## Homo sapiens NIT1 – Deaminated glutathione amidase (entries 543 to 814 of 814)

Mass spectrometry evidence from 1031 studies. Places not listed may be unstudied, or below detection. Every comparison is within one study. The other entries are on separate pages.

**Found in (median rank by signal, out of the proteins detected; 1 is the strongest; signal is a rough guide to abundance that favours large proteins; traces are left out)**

SD-1 cells [#3100 of 5700 (1 study)]
THP-1 cells (Homo sapiens with Semliki Forest virus) [#2900 of 4900 (1 study)]
Burkitt lymphoma tumor [#2900 of 4900 (1 study)]
Huh7 cells (Homo sapiens with Severe acute respiratory syndrome coronavirus 2) [#3200 of 5900 (2 studies, 1900 to 4500)]
143B cells [#2800 of 4500 (1 study)]
HFFF2 cells [#3400 of 6700 (1 study)]
OVCAR-8 cells [#3300 of 6000 (1 study)]
UM-UC-3 cells [#2700 of 4100 (2 studies, 2100 to 3300)]
occipital cortex [#2600 of 3800 (1 study)]
T2 cells [#2900 of 4700 (1 study)]
OKF6/TERT1 cells [#2700 of 4100 (1 study)]
SK-N-BE(2)-C cells [#2900 of 4700 (1 study)]
MEG-01 cells [#3700 of 7300 (2 studies, 3500 to 3900)]
SUM159PT cells [#3300 of 6000 (4 studies, 2000 to 5000)]
BE(2)-C cells [#3700 of 7400 (1 study)]
LNCaP AI cells [#3500 of 6700 (1 study)]
Huh7 cells [#3700 of 7400 (9 studies, middle half 2400 to 4100)]
glioma stem cells [#3600 of 7000 (3 studies, 2500 to 4000)]
SK-N-BE(2) cells [#3500 of 6600 (2 studies, 3300 to 3700)]
SW480 cells [#3900 of 7900 (5 studies, 2200 to 4300)]
RPTEC/TERT1 cells [#2700 of 4000 (1 study)]
aortic smooth muscle cells [#3200 of 5300 (1 study)]
NCI-H1975 cells [#3900 of 7900 (1 study)]
HAP1 cells [#3700 of 7100 (8 studies, middle half 2900 to 4500)]
ES-2 cells [#3000 of 4800 (1 study)]
KBM-7 cells [#3800 of 7500 (1 study)]
WM239A cells [#3700 of 7200 (1 study)]
patient-derived glioblastoma cells [#2800 of 4100 (1 study)]
MUTZ-3 cells [#2800 of 4200 (1 study)]
KG-1 cells [#3400 of 6000 (1 study)]
HK-2 cells (Homo sapiens with Severe acute respiratory syndrome coronavirus 2) [#2900 of 4300 (1 study)]
A673 cells [#3400 of 5900 (2 studies, 2500 to 4400)]
T-ALL cells [#3800 of 7500 (1 study)]
SK-N-BE(2) cells (Homo sapiens with Human alphaherpesvirus 3) [#3300 of 5600 (1 study)]
OCI-AML2 cells [#3500 of 6100 (1 study)]
lung microvascular endothelial cells [#3000 of 4600 (1 study)]
astrocytes (Homo sapiens with Severe acute respiratory syndrome coronavirus 2) [#3300 of 5600 (1 study)]
KYSE-270 cells [#4100 of 8300 (1 study)]
HMC3 cells [#4000 of 8100 (2 studies, 3100 to 4900)]
astrocytes (Homo sapiens with Human immunodeficiency virus 1 with Severe acute respiratory syndrome coronavirus 2) [#3400 of 5600 (1 study)]
NCI-H1568 cells [#3800 of 7200 (1 study)]
HaCaT cells (Homo sapiens with Human alphaherpesvirus 1) [#3400 of 5800 (1 study)]
foreskin fibroblasts [#3800 of 7200 (1 study)]
iPSC-derived neuronal cells [#3900 of 7600 (1 study)]
gastric cancer cell lines [#3900 of 7500 (1 study)]
ME-1 cells [#3400 of 5800 (1 study)]
MCF7 cells [#3900 of 7500 (10 studies, middle half 3400 to 4800)]
MIA PaCa-2 cells [#3800 of 6800 (5 studies, 2500 to 4300)]
NCI-H929 cells [#4300 of 8500 (1 study)]
metastatic pancreatic ductal adenocarcinoma tumor [#3900 of 7000 (1 study)]
SIG-M5 cells [#3500 of 5800 (1 study)]
osteosarcoma cells [#3900 of 7100 (1 study)]
LM2 cells [#4000 of 7400 (1 study)]
IGROV1 cells [#3400 of 5200 (1 study)]
osteoblasts [#3900 of 7100 (1 study)]
tumor [#3700 of 6200 (1 study)]
EOL-1 cells [#3600 of 5900 (1 study)]
TEX cells [#3900 of 6800 (1 study)]
SW1990 cells [#4000 of 7000 (1 study)]
K029A cells [#3800 of 6300 (1 study)]
293T cells [#4200 of 7600 (1 study)]
T-REx-293 cells [#4100 of 7100 (2 studies, 3200 to 4900)]
SKOV3-IP1 cells [#3900 of 6300 (1 study)]
RC-K8 cells [#4300 of 7800 (1 study)]
293T cells (Homo sapiens with Severe acute respiratory syndrome coronavirus 2) [#4200 of 7600 (1 study)]
UT-7 cells [#3700 of 5900 (1 study)]
retinal pigment epithelium [#4100 of 7100 (1 study)]
MCF7 and T47D cells [#4200 of 7400 (1 study)]
HEK293 Flp-In cells [#4500 of 8400 (1 study)]
lymphoma cell lines [#4700 of 9100 (1 study)]
BLM cells [#4300 of 7700 (1 study)]
fibroblasts (Homo sapiens with Murine respirovirus) [#4200 of 7300 (1 study)]
Flp-In T-REx 293 cells [#4500 of 8300 (1 study)]
RCC4 cells [#4000 of 6300 (1 study)]
HFFF-TERT fibroblasts (Homo sapiens with human cytomegalovirus) [#4300 of 7300 (1 study)]
MOLT-4 cells [#3900 of 6100 (1 study)]
cancer cell lines [#4200 of 6900 (2 studies, 4100 to 4300)]
SNU-C5 cells (Homo sapiens with Escherichia coli) [#4900 of 9100 (1 study)]
OCI-AML5 cells [#3900 of 5900 (1 study)]
Huh7 cells (Homo sapiens with MERS coronavirus) [#4300 of 6900 (1 study)]
ML-2 cells [#3900 of 5800 (1 study)]
NALM-6 cells [#4700 of 8100 (1 study)]
NB4 cells [#4000 of 6000 (1 study)]
NCI-H292 cells [#4000 of 6000 (1 study)]
Kasumi-1 cells [#4000 of 5900 (1 study)]
SNU-C5 cells [#4700 of 8000 (1 study)]
GP2d cells [#4300 of 6700 (1 study)]
VCaP cells [#4200 of 6300 (2 studies, 3700 to 4600)]
bone marrow mesenchymal stem cells [#4400 of 7100 (1 study)]
N/TERT-1 keratinocytes [#4400 of 6900 (1 study)]
Flp-In 293 cells [#4600 of 7700 (1 study)]
SET-2 cells [#4100 of 5900 (1 study)]
Mono-Mac-6 cells [#4100 of 6000 (1 study)]
OCI-Ly1 cells [#4800 of 7900 (1 study)]
HFFF2 cells (Homo sapiens with Human betaherpesvirus 5) [#4500 of 6800 (1 study)]
Hep3B2.1-7 cells [#4500 of 6600 (1 study)]
JJN-3 cells [#5200 of 8400 (1 study)]
MEL202 R625G-DEG cells [#5000 of 7900 (1 study)]
fibroblasts (Homo sapiens with Human betaherpesvirus 5) [#4700 of 6900 (1 study)]
mammary xenograft tumor (Homo sapiens with Mus musculus) [#5300 of 8100 (1 study)]
SEM cells [#5400 of 8100 (1 study)]

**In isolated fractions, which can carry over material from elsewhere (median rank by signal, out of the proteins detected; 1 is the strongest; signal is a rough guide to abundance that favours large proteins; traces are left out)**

liver, mitochondria [#130 of 480 (1 study)]
retina, lysis buffer extract [#410 of 4400 (1 study)]
blood serum, depleted of abundant proteins [#340 of 1200 (1 study)]
breast adipose tissue, extracellular vesicles [#500 of 2300 (1 study)]
hippocampus, lysis buffer extract [#890 of 4300 (1 study)]
retina, RIPA buffer extract [#970 of 4600 (1 study)]
engineered vascular tissue, soluble extract [#1400 of 8100 (1 study)]
LS1034 cells, culture medium [#1300 of 5700 (1 study)]
MDA-MB-231 cells, cytosol [#1100 of 4200 (1 study)]
IMR-90 cells, soluble fraction [#1500 of 7100 (1 study)]
engineered vascular tissue, ECM-enriched extract (guanidine) [#1700 of 7800 (1 study)]
foreskin fibroblasts, cytoplasm [#1500 of 5900 (1 study)]
HEK293F cells, cytoplasm [#1600 of 5700 (1 study)]
SW480 cells, culture medium [#1500 of 5100 (1 study)]
angular gyrus, sarkosyl-insoluble fraction [#2200 of 7500 (1 study)]

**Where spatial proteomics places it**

cytosol [U2OS cells, SGBS adipocytes, SGBS preadipocytes, iNeurons, iPSC-CMs, A549 cells]

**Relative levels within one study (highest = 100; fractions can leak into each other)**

SK-BR-3 cells 100, HCC1937 cells 72, HCC70 cells 66, HCC1954 cells 60, down to HCC1569 cells 27
T47D cells 100, MDA-MB-157 cells 69, CAL-51 cells 62, BT-20 cells 61, down to MCF7 cells 44
hepatocytes 100, Kupffer cells 16, hepatic stellate cells 11, liver sinusoidal endothelial cells 9
induced pluripotent stem cells 100, RKO cells 64, HT-29 cells 56
HEL92.1.7 cells 100, THP-1 cells 98, RS4;11 cells 97, OCI-AML3 cells 85, down to PLB-985 cells 26
A375 cells 100, G-361 cells 71, SK-MEL-3 cells 42, RPMI-7951 cells 37, down to SH-4 cells 23
COG-LL-355h cells 100, COG-LL-394h cells 88, MN-60 cells 88, TALL-104 cells 86, down to LC4-1 cells 37
TT cells 100, SU.86.86 cells 38, COR-L24 cells 32, KYSE-270 cells 22
adipocytes 100, white adipose tissue 69, stromal vascular fraction 47
PLC/PRF/5 cells 100, HLF cells 79, HLE cells 55, HuH-1 cells 54, down to PH5CH hepatocytes 15
LPS141 cells 100, NCI-H2030 cells 87, Jurkat cells 64, SK-MEL-2 cells 62, down to MCF7 cells 15
HPAC cells 100, AsPC-1 cells 99, Panc 10.05 cells 98, SW1990 cells 57, down to PANC-1 cells 44
RKO cells 100, Jurkat cells 88, HepG2 cells 30, A549 cells 27, down to MCF7 cells 6
PLC/PRF/5 cells 100, HLF cells 79, HLE cells 55, HuH-1 cells 54, down to PH5CH-LTm cells 9
NCI-H23 cells culture medium 100, NCI-H1975 cells culture medium 57, NCI-H1437 cells culture medium 48
JHOC-5 cells 100, KURAMOCHI cells 37, A2780 cells 32, OVSAHO cells 31, down to CaOV3 cells 13
red blood cells 100, reticulocytes 45, bone marrow reticulocytes 33
fractions of neural stem cells: cytosol 100, whole 78, nucleus 21
K562 cells 100, MOLM-16 cells 59, NOMO-1 cells 27
fractions of HEK293T cells: whole 100, microsomes 80, REEP5-positive ER membrane vesicles 53

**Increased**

differentiated epithelial cells of human colon organoids grown in vitro vs stem cells of human colon organoids grown in vitro | differentiated cells vs stem cells | 1.6-fold (n=3)
10-week cortical organoids differentiated from human induced pluripotent stem cells vs human induced pluripotent stem cells (UCLiOO017-A-1 line) | cortical organoids (IDMA medium) vs undifferentiated iPSCs | 2.9-fold (n=3)
10-week cortical organoids differentiated from human induced pluripotent stem cells vs human induced pluripotent stem cells (UCLiOO017-A-1 line) | cortical organoids (BrainPhys medium) vs undifferentiated iPSCs | 2.9-fold (n=3)
cultured human cells | covalent PIN1 inhibitor CL41 vs DMSO | 1.4-fold (n=2)
cultured human cells | covalent PIN1 inhibitor CL71 vs DMSO | 1.3-fold (n=2)
cultured human cells (FamC set) | Torin vs DMSO | 1.4-fold (n=4)
cultured human cells | FBL knockdown vs scrambled control, 96 h | 1.3-fold (n=3)
human Daoy medulloblastoma cells | LIN28B siRNA vs non-targeting control siRNA | 1.6-fold (n=3)
human neocortex-derived neuroepithelial stem cell cultures | 30 days of differentiation vs undifferentiated stem cells | 2.1-fold (n=3)
human neocortex-derived neuroepithelial stem cell cultures | 60 days of differentiation vs undifferentiated stem cells | 2.2-fold (n=3)
human neocortex-derived neuroepithelial stem cell cultures | 90 days of differentiation vs undifferentiated stem cells | 2.5-fold (n=3)
human neocortex-derived neuroepithelial stem cell cultures | 120 days of differentiation vs undifferentiated stem cells | 2.2-fold (n=2)
adipocytes differentiated in culture from stromal vascular fraction cells of human subcutaneous adipose tissue | rosiglitazone vs solvent control | 1.5-fold (n=7)
patient-derived GNS166 glioma stem cells cultured as adherent neural stem cell cultures | 5 µM FRB56 vs untreated | 1.5-fold (n=4)
human HEK293 cells | ATP5F1B knockout vs wild type | 1.6-fold (n=3)
human HEK293T cells | chronic heat stress 39 °C for 4 days vs 37 °C, Hsp90α knockout | 1.9-fold (n=3)
human HEK293T cells | chronic heat stress 39 °C for 4 days vs 37 °C, Hsp90β knockout | 1.9-fold (n=3)
human induced pluripotent stem cells undergoing hepatogenic differentiation | day 20 of HC3X differentiation vs day 0 undifferentiated | 2.2-fold (n=4)
human HL-60 clone 15 cells | sodium butyrate (0.5 mM, 5 days) vs undifferentiated | 1.5-fold (n=4)
human HL-60 clone 15 cells | sodium butyrate plus IL-5 (5 days) vs undifferentiated | 1.6-fold (n=4)
human HMC3 microglial cells | Torin2 (24 h) vs DMSO | 1.8-fold (n=3)
human HT29 colorectal cancer cells | PHD2 and GSTP1 double knockout vs control | 1.8-fold (n=3)
human hTERT RPE-1 retinal pigment epithelial cells | ionizing radiation-induced senescence vs proliferating cells | 1.9-fold (n=4)
human imBMEP-A immortalized bone marrow erythroid progenitor cells | day 7 vs day 0 of differentiation | 3.2-fold (n=8)
proliferative early-passage human IMR90 lung fibroblasts | Inflachromene (5 days) vs untreated | 2-fold (n=3)
induced hepatocytes differentiated from human iPSCs in culture vs human induced pluripotent stem cells | induced hepatocytes vs iPSCs, both control | 2.1-fold (n=5)
H9 human embryonic stem cells differentiating into induced neurons by NGN2 induction | day 4 vs day 0 of neuronal differentiation | 1.3-fold (n=2)
H9 human embryonic stem cells differentiating into induced neurons by NGN2 induction | day 8 vs day 0 of neuronal differentiation | 1.4-fold (n=2)
H9 human embryonic stem cells differentiating into induced neurons by NGN2 induction | day 10 vs day 0 of neuronal differentiation | 1.3-fold (n=2)
human iPSC-derived NGN2-induced glial-free excitatory neurons (igNeurons) differentiated from iPSCs | 9 days of differentiation vs undifferentiated iPSCs | 2.2-fold (n=3)
human iPSC-derived NGN2-induced glial-free excitatory neurons (igNeurons) differentiated from iPSCs | day 40 neurons vs undifferentiated iPSCs | 3.2-fold (n=3)
human iPSC-derived cells carrying doxycycline-inducible NGN2, cultured feeder-free | day 7 of neuronal induction vs undifferentiated iPSCs | 1.7-fold (n=3)
human iPSC-derived cardiomyocytes | day 60 vs day 5 of maturation, wild type | 2.2-fold (n=3)
human iPSC-derived cardiomyocytes | day 60 vs day 5 of maturation, cTnC D65A mutant | 2.3-fold (n=3)
human induced pluripotent stem cells differentiated into keratinocytes in culture | day 17 of differentiation vs day 0 | 2.3-fold (n=5)
human KOLF2.1J iPSCs differentiated into neurons in culture | day 7 of neuronal differentiation vs undifferentiated iPSCs | 1.6-fold (n=5)
human KOLF2.1J iPSCs differentiated into neurons in culture | day 10 of neuronal differentiation vs undifferentiated iPSCs | 2-fold (n=5)
human KOLF2.1J iPSCs differentiated into neurons in culture | day 14 of neuronal differentiation vs undifferentiated iPSCs | 2.2-fold (n=5)
human KOLF2.1J iPSCs differentiated into neurons in culture | day 21 of neuronal differentiation vs undifferentiated iPSCs | 1.9-fold (n=5)
human KOLF2.1J iPSCs differentiated into neurons in culture | day 28 of neuronal differentiation vs undifferentiated iPSCs | 1.8-fold (n=5)
human jejunal enteroids derived from adult stem cells | apical-out suspension culture vs Matrigel culture, both in differentiation medium for 6 days | 1.7-fold (n=4)
human K029A melanoma cells | chronic BRAF-inhibitor resistant vs parental, both DMSO-treated | 1.7-fold (n=3)
human LUHMES cells differentiated towards neurons in culture | day 15 of differentiation vs day 0, wild type | 2.4-fold (n=3)
human MCF10A cells | TGF-β1 (10 days) vs untreated | 2-fold (n=2)
human MCF-7 breast cancer cells | FGF2 (24 h) vs control | 1.7-fold (n=3)
human MCF-7 breast cancer cells | FGF4 (24 h) vs control | 1.7-fold (n=3)
human MDA-MB-231BR breast cancer cells | Plasmax vs DMEM culture medium | quantified only in Plasmax (n=3)
extracellular vesicles secreted by human MOLM-14 acute myeloid leukemia cells | 100 nM crenolanib vs DMSO control | 1.4-fold (n=3)
extracellular vesicles secreted by human MOLM-14 acute myeloid leukemia cells | 10 nM crenolanib plus 50 nM HPI-1 vs DMSO control | 1.4-fold (n=3)
human PaTu-8902 pancreatic cancer cells | 500 nM brequinar (7 days) vs DMSO | 1.3-fold (n=3)
human PaTu-8902 pancreatic cancer cells | 5 uM brequinar (7 days) vs DMSO | 1.8-fold (n=3)
human RC-K8 lymphoma cell clones | ZNF217 knockout vs wild type | 1.5-fold (n=4)
human erythrocytes isolated from peripheral blood vs human circulating reticulocytes isolated from peripheral blood | erythrocytes vs circulating reticulocytes | 2.3-fold (n=4)
human ReNcell neural stem cells differentiated into neurons | day 8 vs day 0 of neuronal induction, 2D culture | 2.2-fold (n=2)
human ReNcell neural stem cells differentiated into neurons | day 18 vs day 0 of neuronal induction, 2D culture | 2.2-fold (n=2)
human ReNcell neural stem cells differentiated into neurons | day 3 vs day 0 of neuronal induction, 3D culture | 1.3-fold (n=2)
human ReNcell neural stem cells differentiated into neurons | day 8 vs day 0 of neuronal induction, 3D culture | 1.5-fold (n=2)
human ReNcell neural stem cells differentiated into neurons | day 18 vs day 0 of neuronal induction, 3D culture | 1.4-fold (n=2)
in vitro differentiated human SGBS adipocytes | 10 µM TBBPS vs DMSO (4 days) | 1.7-fold (n=4)
in vitro differentiated human SGBS adipocytes | rosiglitazone vs DMSO (8 days) | 1.6-fold (n=3)
in vitro differentiated human SGBS adipocytes | 10 µM TBBPS vs DMSO (8 days) | 1.6-fold (n=4)
in vitro differentiated human SGBS adipocytes | 10 µM TCBPS vs DMSO (8 days) | 1.8-fold (n=4)
human SH-SY5Y neuroblastoma cells | retinoic acid (7 days) vs vehicle | 2-fold (n=3)
human SH-SY5Y neuroblastoma cells | FT671 vs DMSO, undifferentiated | 1.9-fold (n=3)
human SH-SY5Y neuroblastoma cells | retinoic acid in 10% FBS for 6 days vs undifferentiated | 1.9-fold (n=3)
human SH-SY5Y neuroblastoma cells | retinoic acid then retinoic acid plus TPA in 10% FBS for 6 days vs undifferentiated | 2.4-fold (n=3)
human SH-SY5Y neuroblastoma cells | retinoic acid in 3% FBS for 6 days vs undifferentiated | 2-fold (n=3)
human SH-SY5Y neuroblastoma cells | retinoic acid then retinoic acid plus TPA in 3% FBS for 6 days vs undifferentiated | 2.5-fold (n=3)
human SH-SY5Y neuroblastoma cells | differentiation for 10 days vs undifferentiated, wild type | 1.9-fold (n=3)
sonicate fluid from arthroplasty components removed at revision surgery from people | periprosthetic joint infection vs non-infectious arthroplasty failure | 1.5-fold (n=24)
postoperative abdominal drain fluid from patients after pancreatic surgery | postoperative leakage vs no leakage, day 1 after surgery | 1.7-fold (n=14)
laser-microdissected grey matter of temporal cortex from human post-mortem brain | semantic dementia vs non-demented controls | 1.7-fold (n=22)
post-mortem middle temporal lobe grey matter from human donors | early-onset Alzheimer's disease vs age-matched cognitively unimpaired younger controls | 1.7-fold (n=11)
culture supernatant of human THP-1 cells | TNF plus cycloheximide (4 h) vs before treatment | quantified only in 4 h (n=4)
PMA-differentiated human THP-1 macrophages vs human THP-1 cells | PMA-differentiated M0 macrophages vs undifferentiated THP-1 monocytes | 1.8-fold (n=3)
human U1 promonocytic cells latently infected with HIV-1 | DON vs untreated | 1.5-fold (n=3)
human U1 promonocytic cells latently infected with HIV-1 | DON plus prostratin vs untreated | 1.5-fold (n=3)
urothelial bladder cancer tissue from patients | stage T1 grade 2-3 vs stage Ta grade 1 tumours | 17-fold (n=6)
urothelial bladder cancer tissue from patients | stage T2-T3 grade 3 vs stage Ta grade 1 tumours | 31-fold (n=6)
tissue-engineered human veins | reconditioning with whole blood vs decellularized | 2.1-fold (n=15)

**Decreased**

extracellular vesicles isolated from human amniotic fluid | term vs second trimester gestation | 1.5-fold (n=6)
angular gyrus of human brain, sarkosyl-insoluble fraction | Alzheimer's disease vs age-matched controls | 1.8-fold (n=44)
primary B cells isolated from human peripheral blood and cultured | EBV infection (2 days) vs uninfected | 1.5-fold (n=3)
primary B cells isolated from human peripheral blood and cultured | EBV infection (4 days) vs uninfected | 1.9-fold (n=3)
primary B cells isolated from human peripheral blood and cultured | EBV infection (7 days) vs uninfected | 2-fold (n=3)
primary B cells isolated from human peripheral blood and cultured | EBV infection (14 days) vs uninfected | 1.9-fold (n=3)
primary B cells isolated from human peripheral blood and cultured | EBV infection (28 days) vs uninfected | 1.7-fold (n=3)
colon tissue from colorectal cancer patients | colorectal cancer tumor vs adjacent normal tissue | 1.6-fold (n=45)
colorectal adenocarcinoma tissue of colorectal cancer patients vs colonic mucosa of colorectal cancer patients | colorectal adenocarcinoma vs matched benign colonic mucosa | 1.5-fold (n=15)
frontal cortex tissue homogenates from human donors | cerebral amyloid angiopathy vs non-demented controls (Braak 0-3) | 1.9-fold (n=5)
human HCT116 cells | indisulam (24 h) vs DMSO | 1.5-fold (n=6)
human Hep3B hepatoma cells with endogenous PNPLA3 (HiBiT-tagged) | PNPLA3-I148M vs wild-type PNPLA3 | 1.4-fold (n=8)
human HFF-1 foreskin fibroblasts | HCMV infection (72 h) vs mock, in wild-type cells | 1.6-fold (n=4)
human HFFF-TERT fibroblasts | MG132 (from 2 h after infection) vs no MG132, in vaccinia virus infection at 12 h | 1.4-fold (n=3)
laser-microdissected inner epidermis (excluding stratum corneum) of human skin biopsies | lesional psoriasis skin vs healthy control skin | 1.6-fold (n=8)
human Ff-I01 iPSCs differentiated into hepatocyte-like cells in 2D culture | day 7 of differentiation vs day 0 iPSCs | 1.5-fold (n=3)
human Ff-I01 iPSCs differentiated into hepatocyte-like cells in 2D culture | day 11 of differentiation vs day 0 iPSCs | 1.4-fold (n=3)
human Ff-I01 iPSCs differentiated into hepatocyte-like cells in 2D culture | day 13 of differentiation vs day 0 iPSCs | 1.4-fold (n=3)
adjacent non-tumour kidney tissue from patients with chromophobe renal cell carcinoma | chromophobe renal cell carcinoma tumour vs adjacent healthy kidney tissue | quantified only in healthy kidney (n=10)
formalin-fixed paraffin-embedded kidney explant tissue from humans | diabetic kidney disease vs non-diseased kidney | 1.6-fold (n=5)
culture medium of human kidney PDGFRβ+ mesenchymal cells | TGF-β1 (72 h) vs untreated | 2.5-fold (n=3)
liver tissue from patients with hepatocellular carcinoma | hepatocellular carcinoma tumor vs adjacent non-tumor tissue | 1.8-fold (n=124)
formalin-fixed paraffin-embedded liver tissue from patients with hepatocellular carcinoma | lymphocyte-rich hepatocellular carcinoma vs adjacent normal tissue | 1.6-fold (n=13)
human MCF7 breast cancer cells | tamoxifen-resistant (TAMR) vs parental, both serum-starved and unstimulated | 2.9-fold (n=3)
human MCF7 breast cancer cells | tamoxifen-resistant (TAMR) cells with 4-hydroxytamoxifen vs parental cells in normal medium | 1.5-fold (n=3)
formalin-fixed paraffin-embedded pancreas tissue from people | pancreatoblastoma vs normal | 2-fold (n=9)
formalin-fixed paraffin-embedded pancreas tissue from people | pancreatic ductal adenocarcinoma vs normal | 2.3-fold (n=9)
human PC3 prostate cancer cells vs human RWPE-1 benign prostate epithelial cells | PC3 prostate cancer cells vs benign RWPE-1 cells, both in MEM | 2.3-fold (n=3)
human PSN1 pancreatic cancer cells | JNJ-64619178 plus indisulam (96 h) vs DMSO | 2.9-fold (n=8)
human RKO colon carcinoma cells | vemurafenib-resistant vs vemurafenib-sensitive parental cells | 2.1-fold (n=7)
human SK-N-BE2 neuroblastoma cells | VZV infection (30 h) vs uninfected | 1.5-fold (n=4)
human U-2 OS osteosarcoma cells | CPSF6 knockdown vs non-silencing control, both at 39 °C | 1.5-fold (n=4)

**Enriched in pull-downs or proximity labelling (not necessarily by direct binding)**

APEX2 proximity-labelling streptavidin pull-downs from human HEK293 Flp-In T-REx cells | APEX2-ULK1 vs APEX2 alone, both with FIP200 siRNA | 2.4-fold (n=3)
anti-His pull-downs from human HEK293T Flp-In T-REx cells after DSP cross-linking and digitonin lysis | AFG3L2-His pull-down vs cells without His-tagged bait | 2.7-fold (n=4)
anti-His pull-downs from human HEK293T Flp-In T-REx cells after DSP cross-linking and digitonin lysis | AFG3L2 E408Q-His pull-down vs cells without His-tagged bait | 3-fold (n=4)

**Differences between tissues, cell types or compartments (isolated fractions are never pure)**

Homo sapiens | primary adipocytes vs stromal vascular fraction | 2.1-fold higher (n=7)
Homo sapiens CD4+ T cells | nucleus vs cytosol, resting cells | 3-fold lower (n=3)
Homo sapiens CD4+ T cells | membrane/organelle fraction vs cytosol, resting cells | 1.4-fold lower (n=3)
cortical brain tissue of healthy adult humans | isolated cerebral vessels vs bulk cortical tissue | 2.8-fold lower (n=4)
conditioned medium of human DiFi colorectal cancer cells | exomeres vs extracellular vesicle pellet, 3D culture | quantified only in EV pellet 3D (n=3)
conditioned medium of human DiFi colorectal cancer cells | supermeres vs extracellular vesicle pellet, 3D culture | 9-fold lower (n=3)
Homo sapiens HEK293F cells | nuclear fraction vs cytoplasmic fraction | 3.5-fold lower (n=4)
Homo sapiens | hepatic stellate cells vs hepatocytes | 8.7-fold lower (n=3)
Homo sapiens | HepG2 cells vs PH5CH hepatocytes | 2.2-fold higher (n=3)
Homo sapiens | HLE cells vs PH5CH hepatocytes | 3.7-fold higher (n=3)
Homo sapiens | HT-29 cells vs iPSCs | 1.8-fold lower (n=3)
Homo sapiens | KURAMOCHI vs CAOV3 cells | 2.8-fold higher (n=6)
Homo sapiens | liver sinusoidal endothelial cells vs hepatocytes | 10-fold lower (n=3)
extracellular vesicles from human MDA-MB-231 breast cancer cells | MoVes vs small EVs | 1.8-fold higher (n=3)
human neural stem cells | nucleus vs whole cell input | 3.6-fold lower (n=4)
human neural stem cells | nucleus vs cytosol | 4.7-fold lower (n=4)
Homo sapiens | ductal organoids vs exocrine tissue | 2.5-fold lower (n=2)
Homo sapiens | RKO cells vs iPSCs | 1.6-fold lower (n=3)
Homo sapiens skeletal muscle fibers | fast-twitch vs slow-twitch fibers, before training | 1.6-fold lower (n=5)
Homo sapiens | whole adipose tissue vs stromal vascular fraction | 1.5-fold higher (n=7)